Title: Cucumisin (VIT_13s0019g02490) in Vitis vinifera

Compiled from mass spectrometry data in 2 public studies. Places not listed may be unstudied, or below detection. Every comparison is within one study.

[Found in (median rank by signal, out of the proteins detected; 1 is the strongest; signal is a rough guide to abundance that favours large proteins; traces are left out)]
young leaf (Vitis vinifera with Grapevine red blotch virus) | no. 110 of 2400 (1 study)
young leaf | no. 120 of 2400 (1 study)
leaf petiole (Vitis vinifera with Grapevine red blotch virus) | no. 1100 of 4000 (1 study)
leaf (Vitis vinifera with Grapevine red blotch virus) | no. 980 of 3000 (1 study)
leaf petiole | no. 1200 of 3900 (1 study)
leaf | no. 1400 of 2900 (1 study)

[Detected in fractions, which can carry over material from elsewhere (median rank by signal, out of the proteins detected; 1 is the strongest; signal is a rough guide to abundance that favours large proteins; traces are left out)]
leaf, apoplastic fluid | no. 1 of 280 (1 study)